## ARL6IP4 ADP ribosylation factor like GTPase 6 interacting protein 4, Chlorocebus sabaeus

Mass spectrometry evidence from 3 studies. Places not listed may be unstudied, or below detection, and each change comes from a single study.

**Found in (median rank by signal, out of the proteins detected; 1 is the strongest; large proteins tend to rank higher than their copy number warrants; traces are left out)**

COS-7 cells | rank 2600 of 7900 (1 study)
Vero E6 cells | rank 3100 of 5100 (2 studies, 2200 to 4100)
Vero E6 cells (Chlorocebus sabaeus with Severe acute respiratory syndrome coronavirus 2) | rank 4100 of 6100 (1 study)